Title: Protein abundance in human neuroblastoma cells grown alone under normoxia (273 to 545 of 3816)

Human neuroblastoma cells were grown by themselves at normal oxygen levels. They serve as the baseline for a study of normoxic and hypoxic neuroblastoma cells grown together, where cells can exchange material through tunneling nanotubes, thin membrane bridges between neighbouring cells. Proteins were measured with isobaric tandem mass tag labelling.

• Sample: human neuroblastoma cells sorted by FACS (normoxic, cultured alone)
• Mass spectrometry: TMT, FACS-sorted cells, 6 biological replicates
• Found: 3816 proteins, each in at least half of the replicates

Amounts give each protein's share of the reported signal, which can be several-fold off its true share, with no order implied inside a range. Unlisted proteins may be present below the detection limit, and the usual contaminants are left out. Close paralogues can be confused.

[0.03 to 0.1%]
symbol,protein
ABCE1,ATP-binding cassette sub-family E member 1
ACAT1,"Acetyl-CoA acetyltransferase, mitochondrial"
ACIN1,Apoptotic chromatin condensation inducer in the nucleus
ACO2,"Aconitate hydratase, mitochondrial"
ACTN1,Alpha-actinin-1
ADH5,Alcohol dehydrogenase class-3
AHSA1,Activator of 90 kDa heat shock protein ATPase homolog 1
AIMP1,Aminoacyl tRNA synthase complex-interacting multifunctional protein 1
AKAP12,A-kinase anchor protein 12
ALDH18A1,Delta-1-pyrroline-5-carboxylate synthase
ALDH7A1,Alpha-aminoadipic semialdehyde dehydrogenase
ANXA5,Annexin A5
AP2B1,AP-2 complex subunit beta
ARCN1,Coatomer subunit delta
ASNS,Asparagine synthetase [glutamine-hydrolyzing]
ATAD3A/ATAD3B,ATPase family AAA domain-containing protein 3A
ATP6V1A,V-type proton ATPase catalytic subunit A
BANF1,Barrier-to-autointegration factor
BCAP31,B-cell receptor-associated protein 31
BCLAF1,Bcl-2-associated transcription factor 1
BZW2,eIF5-mimic protein 1
CAP1,Adenylyl cyclase-associated protein 1
CAPZA1,F-actin-capping protein subunit alpha-1
CAPZB,F-actin-capping protein subunit beta
CBFB,Core-binding factor subunit beta
CBR1,Carbonyl reductase [NADPH] 1
CBX3,Chromobox protein homolog 3
CBX5,Chromobox protein homolog 5
CCAR2,Cell cycle and apoptosis regulator protein 2
CDK1,Cyclin-dependent kinase 1
CDV3,Protein CDV3 homolog
CKAP4,Cytoskeleton-associated protein 4
CKAP5,Cytoskeleton-associated protein 5
CLIC1,Chloride intracellular channel protein 1
CLIC4,Chloride intracellular channel protein 4
CLTA,Clathrin light chain A
COPB1,Coatomer subunit beta
COPG1,Coatomer subunit gamma-1
CORO1C,Coronin-1C
CRABP1,Cellular retinoic acid-binding protein 1
CRMP1,Dihydropyrimidinase-related protein 1
CS,"Citrate synthase, mitochondrial"
CTSB,Cathepsin B
CYGB,Cytoglobin
DBN1,Drebrin
DCTN1,Dynactin subunit 1
DDX1,ATP-dependent RNA helicase DDX1
DDX46,Probable ATP-dependent RNA helicase DDX46
DEK,Protein DEK
DLAT,"Dihydrolipoyllysine-residue acetyltransferase component of pyruvate dehydrogenase complex, mitochondrial"
DNAJA1,DnaJ homolog subfamily A member 1
DNAJA2,DnaJ homolog subfamily A member 2
DNAJC8,DnaJ homolog subfamily C member 8
DNM1L,Dynamin-1-like protein
DNM2,Dynamin-2
DNMT1,DNA (cytosine-5)-methyltransferase 1
DUT,"Deoxyuridine 5'-triphosphate nucleotidohydrolase, mitochondrial"
EEF1A2,Elongation factor 1-alpha 2
EEF1B2,Elongation factor 1-beta
EFTUD2,116 kDa U5 small nuclear ribonucleoprotein component
EIF2A,Eukaryotic translation initiation factor 2A
EIF2S1,Eukaryotic translation initiation factor 2 subunit 1
EIF2S2,Eukaryotic translation initiation factor 2 subunit 2
EIF3B,Eukaryotic translation initiation factor 3 subunit B
EIF3G,Eukaryotic translation initiation factor 3 subunit G
EIF3I,Eukaryotic translation initiation factor 3 subunit I
EIF3J,Eukaryotic translation initiation factor 3 subunit J
EIF3L,Eukaryotic translation initiation factor 3 subunit L
EIF4A3,Eukaryotic initiation factor 4A-III
EIF4G2,Eukaryotic translation initiation factor 4 gamma 2
EIF4H,Eukaryotic translation initiation factor 4H
EIF5A/EIF5AL1,Eukaryotic translation initiation factor 5A-1
EIF5B,Eukaryotic translation initiation factor 5B
ELAVL4,ELAV-like protein 4
EML4,Echinoderm microtubule-associated protein-like 4
ENAH,Protein enabled homolog
ENG,Endoglin
ENO2,Gamma-enolase
FARSB,Phenylalanine--tRNA ligase beta subunit
FEN1,Flap endonuclease 1
FERMT2,Fermitin family homolog 2
FH,"Fumarate hydratase, mitochondrial"
FKBP10,Peptidyl-prolyl cis-trans isomerase FKBP10
FKBP5,Peptidyl-prolyl cis-trans isomerase FKBP5
FLNB,Filamin-B
FUS,RNA-binding protein FUS
G3BP1,Ras GTPase-activating protein-binding protein 1
G6PD,Glucose-6-phosphate 1-dehydrogenase
GARS1,Glycine--tRNA ligase
GART,Trifunctional purine biosynthetic protein adenosine-3
GCN1,Stalled ribosome sensor GCN1
GDI1,Rab GDP dissociation inhibitor alpha
GFM1,"Elongation factor G, mitochondrial"
GLO1,Lactoylglutathione lyase
GPI,Glucose-6-phosphate isomerase
GSPT1,Eukaryotic peptide chain release factor GTP-binding subunit ERF3A
GSTO1,Glutathione S-transferase omega-1
GTPBP4,GTP-binding protein 4
HADHB,"Trifunctional enzyme subunit beta, mitochondrial"
HCFC1,Host cell factor 1
HDAC2,Histone deacetylase 2
HDGF,Hepatoma-derived growth factor
HDLBP,Vigilin
HNRNPAB,Heterogeneous nuclear ribonucleoprotein A/B
HNRNPDL,Heterogeneous nuclear ribonucleoprotein D-like
HNRNPF,Heterogeneous nuclear ribonucleoprotein F
HNRNPH3,Heterogeneous nuclear ribonucleoprotein H3
HNRNPUL2,Heterogeneous nuclear ribonucleoprotein U-like protein 2
HSPB1,Heat shock protein beta-1
IMPDH2,Inosine-5'-monophosphate dehydrogenase 2
INA,Alpha-internexin
IPO5,Importin-5
IPO9,Importin-9
JPT1,Jupiter microtubule associated homolog 1
KHDRBS1,"KH domain-containing, RNA-binding, signal transduction-associated protein 1"
KIF21A,Kinesin-like protein KIF21A
KTN1,Kinectin
LAP3,Cytosol aminopeptidase
LBR,Delta(14)-sterol reductase LBR
LGALS1,Galectin-1
LRRC59,Leucine-rich repeat-containing protein 59
MACROH2A1,Core histone macro-H2A.1
MAP2,Microtubule-associated protein 2
MAP4,Microtubule-associated protein 4
MAPRE1,Microtubule-associated protein RP/EB family member 1
MAT2A,S-adenosylmethionine synthase isoform type-2
MKI67,Proliferation marker protein Ki-67
MTA2,Metastasis-associated protein MTA2
MYDGF,Myeloid-derived growth factor
MYH10,Myosin-10
MYO1B,Unconventional myosin-Ib
NAMPT,Nicotinamide phosphoribosyltransferase
NAP1L1,Nucleosome assembly protein 1-like 1
NLN,"Neurolysin, mitochondrial"
NOLC1,Nucleolar and coiled-body phosphoprotein 1
NPEPPS,Puromycin-sensitive aminopeptidase
NSF,Vesicle-fusing ATPase
NSUN2,RNA cytosine C(5)-methyltransferase NSUN2
NUP93,Nuclear pore complex protein Nup93
OLA1,Obg-like ATPase 1
PAK2,Serine/threonine-protein kinase PAK 2
PAPSS1,Bifunctional 3'-phosphoadenosine 5'-phosphosulfate synthase 1
PARK7,Parkinson disease protein 7
PC,"Pyruvate carboxylase, mitochondrial"
PCBP2,Poly(rC)-binding protein 2
PCMT1,Protein-L-isoaspartate(D-aspartate) O-methyltransferase
PDCD11,Protein RRP5 homolog
PDIA6,Protein disulfide-isomerase A6
PEBP1,Phosphatidylethanolamine-binding protein 1
PFDN2,Prefoldin subunit 2
PFKM,"ATP-dependent 6-phosphofructokinase, muscle type"
PFKP,"ATP-dependent 6-phosphofructokinase, platelet type"
PHGDH,D-3-phosphoglycerate dehydrogenase
PITPNB,Phosphatidylinositol transfer protein beta isoform
PNN,Pinin
PPM1G,Protein phosphatase 1G
PPP2R1A,Serine/threonine-protein phosphatase 2A 65 kDa regulatory subunit A alpha isoform
PRDX3,"Thioredoxin-dependent peroxide reductase, mitochondrial"
PRMT5,Protein arginine N-methyltransferase 5
PRPF19,Pre-mRNA-processing factor 19
PRPF40A,Pre-mRNA-processing factor 40 homolog A
PSIP1,PC4 and SFRS1-interacting protein
PSMC1,26S proteasome regulatory subunit 4
PSMC2,26S proteasome regulatory subunit 7
PSMC3,26S proteasome regulatory subunit 6A
PSMC4,26S proteasome regulatory subunit 6B
PSMC5,26S proteasome regulatory subunit 8
PSMC6,26S proteasome regulatory subunit 10B
PSMD1,26S proteasome non-ATPase regulatory subunit 1
PSMD11,26S proteasome non-ATPase regulatory subunit 11
PSMD12,26S proteasome non-ATPase regulatory subunit 12
PSMD13,26S proteasome non-ATPase regulatory subunit 13
PSMD3,26S proteasome non-ATPase regulatory subunit 3
PSMD6,26S proteasome non-ATPase regulatory subunit 6
PTBP1,Polypyrimidine tract-binding protein 1
PTMA,Prothymosin alpha
PUF60,Poly(U)-binding-splicing factor PUF60
PYGB,"Glycogen phosphorylase, brain form"
RAB10,Ras-related protein Rab-10
RAB1B,Ras-related protein Rab-1B
RAB2A,Ras-related protein Rab-2A
RAB6A,Ras-related protein Rab-6A
RAB7A,Ras-related protein Rab-7a
RAC1,Ras-related C3 botulinum toxin substrate 1
RAD23B,UV excision repair protein RAD23 homolog B
RALY,RNA-binding protein Raly
RANBP1,Ran-specific GTPase-activating protein
RBBP4,Histone-binding protein RBBP4
RBM14,RNA-binding protein 14
RBM4,RNA-binding protein 4
RBP1,Retinol-binding protein 1
RDX,Radixin
RHOA,Transforming protein RhoA
RPL13,Large ribosomal subunit protein eL13
RPL14,Large ribosomal subunit protein eL14
RPL15,Large ribosomal subunit protein eL15
RPL18,Large ribosomal subunit protein eL18
RPL18A,Large ribosomal subunit protein eL20
RPL19,Large ribosomal subunit protein eL19
RPL21,Large ribosomal subunit protein eL21
RPL23,Large ribosomal subunit protein uL14
RPL27,Large ribosomal subunit protein eL27
RPL28,Large ribosomal subunit protein eL28
RPL30,Large ribosomal subunit protein eL30
RPL32,Large ribosomal subunit protein eL32
RPL35A,Large ribosomal subunit protein eL33
RPL7A,Large ribosomal subunit protein eL8
RPLP0/RPLP0P6,Large ribosomal subunit protein uL10
RPLP2,Large ribosomal subunit protein P2
RPN2,Dolichyl-diphosphooligosaccharide--protein glycosyltransferase subunit 2
RPS15A,Small ribosomal subunit protein uS8
RPS17,Small ribosomal subunit protein eS17
RPS18,Small ribosomal subunit protein uS13
RPS20,Small ribosomal subunit protein uS10
RPS23,Small ribosomal subunit protein uS12
RPS27/RPS27L,Small ribosomal subunit protein eS27
RPS5,Small ribosomal subunit protein uS7
RPS7,Small ribosomal subunit protein eS7
RTCB,RNA-splicing ligase RtcB homolog
RUVBL1,RuvB-like 1
SEPTIN11,Septin-11
SEPTIN2,Septin-2
SEPTIN7,Septin-7
SERPINH1,Serpin H1
SET/SETSIP,Protein SET
SKP1,S-phase kinase-associated protein 1
SLC25A13,"Electrogenic aspartate/glutamate antiporter SLC25A13, mitochondrial"
SLC25A5,ADP/ATP translocase 2
SMARCA4,SWI/SNF-related matrix-associated actin-dependent regulator of chromatin subfamily A member 4
SMC2,Structural maintenance of chromosomes protein 2
SMC4,Structural maintenance of chromosomes protein 4
SNRNP70,U1 small nuclear ribonucleoprotein 70 kDa
SNRPB/SNRPN,Small nuclear ribonucleoprotein-associated proteins B and B'
SNRPD2,Small nuclear ribonucleoprotein Sm D2
SOD1,Superoxide dismutase [Cu-Zn]
SORD,Sorbitol dehydrogenase
SRRM2,Serine/arginine repetitive matrix protein 2
SRRT,Serrate RNA effector molecule homolog
SRSF3,Serine/arginine-rich splicing factor 3
SRSF7,Serine/arginine-rich splicing factor 7
SRSF9,Serine/arginine-rich splicing factor 9
ST13/ST13P5/ST13P4,Hsc70-interacting protein
STMN1,Stathmin
STRAP,Serine-threonine kinase receptor-associated protein
STT3A,Dolichyl-diphosphooligosaccharide--protein glycosyltransferase subunit STT3A
TAGLN2,Transgelin-2
TALDO1,Transaldolase
TBCA,Tubulin-specific chaperone A
TCERG1,Transcription elongation regulator 1
TOMM70,Mitochondrial import receptor subunit TOM70
TOP1,DNA topoisomerase 1
TPM1,Tropomyosin alpha-1 chain
TPP2,Tripeptidyl-peptidase 2
TPT1,Translationally-controlled tumor protein
TRA2B,Transformer-2 protein homolog beta
TRAP1,"Heat shock protein 75 kDa, mitochondrial"
TRIM28,Transcription intermediary factor 1-beta
TUBB,Tubulin beta chain
TUBB3,Tubulin beta-3 chain
TXN,Thioredoxin
TXNRD1,"Thioredoxin reductase 1, cytoplasmic"
UBAP2L,Ubiquitin-associated protein 2-like
UBE2I,SUMO-conjugating enzyme UBC9
UBE2N/UBE2NL,Ubiquitin-conjugating enzyme E2 N
UBTF,Nucleolar transcription factor 1
UMPS,Uridine 5'-monophosphate synthase
USP5,Ubiquitin carboxyl-terminal hydrolase 5
VCL,Vinculin
VDAC3,Non-selective voltage-gated ion channel VDAC3
WDR12,Ribosome biogenesis protein WDR12
YBX1,Y-box-binding protein 1
YWHAB,14-3-3 protein beta/alpha
YWHAH,14-3-3 protein eta